## Malate dehydrogenase (VIT_19s0014g01640), Vitis vinifera

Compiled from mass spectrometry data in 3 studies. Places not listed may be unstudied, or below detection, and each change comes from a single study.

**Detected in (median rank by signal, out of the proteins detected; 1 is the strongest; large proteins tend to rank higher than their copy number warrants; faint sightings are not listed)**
- leaf: no. 320 of 2900 (1 study)
- leaf (Vitis vinifera with Grapevine red blotch virus): no. 360 of 3000 (1 study)
- young leaf (Vitis vinifera with Grapevine red blotch virus): no. 490 of 2400 (1 study)
- young leaf: no. 490 of 2400 (1 study)
- leaf petiole (Vitis vinifera with Grapevine red blotch virus): no. 730 of 4000 (1 study)
- leaf petiole: no. 830 of 3900 (1 study)
- berry skin (Vitis vinifera with Vitis berlandieri with Vitis riparia): no. 460 of 1000 (1 study)
- berry skin: no. 550 of 1000 (1 study)
- berry skin (Vitis vinifera with Vitis labrusca): no. 530 of 820 (1 study)
- berry mesocarp: no. 720 of 1400 (1 study)

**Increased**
- veraison vs pre-veraison — berry mesocarp of Niagara Rosada grapevine — 2.9x (n=3)
- post-veraison vs pre-veraison — berry mesocarp of Niagara Rosada grapevine — 2.7x (n=3)